ECI1 (Enoyl-CoA delta isomerase 1), Sus scrofa [A0A287BFS1]

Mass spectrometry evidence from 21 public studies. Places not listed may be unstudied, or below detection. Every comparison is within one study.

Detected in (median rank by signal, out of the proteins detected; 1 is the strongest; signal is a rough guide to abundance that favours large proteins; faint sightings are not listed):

- liver; #210 of 1900 (1 study)
- longissimus dorsi muscle; #400 of 5100 (1 study)
- heart; #340 of 2400 (1 study)
- heart left ventricle; #250 of 1300 (1 study)
- skeletal muscle; #350 of 1900 (2 studies, 260 to 440)
- heart; #350 of 1400 (1 study)
- granulosa cells; #780 of 3100 (1 study)
- pancreatic ductal organoids; #1300 of 8300 (1 study)
- pancreas; #1200 of 6500 (2 studies)
- sperm; #690 of 1300 (1 study)
- lung; #1300 of 4200 (2 studies, 1200 to 1400)
- lung upper lobe; #1200 of 2900 (1 study)
- lung lower lobe; #1400 of 3200 (1 study)
- artery; #1100 of 2100 (1 study)
- pituitary gland; #2200 of 6400 (1 study)
- anterior pituitary cells; #2800 of 6400 (1 study)
- peripheral blood mononuclear cells; #2000 of 2800 (1 study)

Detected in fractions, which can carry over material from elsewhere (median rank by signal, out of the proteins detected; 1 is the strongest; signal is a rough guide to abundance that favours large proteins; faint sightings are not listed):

- liver, cytosol; #220 of 1300 (1 study)
- liver, microsomes; #310 of 1600 (1 study)
- liver, microsomes; #380 of 1800 (1 study)

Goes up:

- antioxidant supplementation vs none, both on mycotoxin-contaminated diet, in cytosolic fraction of kidney from weaned piglets: 2.3-fold (n=4)

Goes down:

- 360 days vs 60 days of age, in backfat of Ningxiang barrow pigs: 1.5-fold (n=3)
- Duchenne muscular dystrophy model (DMD exon 52 deletion) vs wild type, in skeletal muscle (tibialis cranialis) of 3.5-month-old pigs: 2-fold (n=3)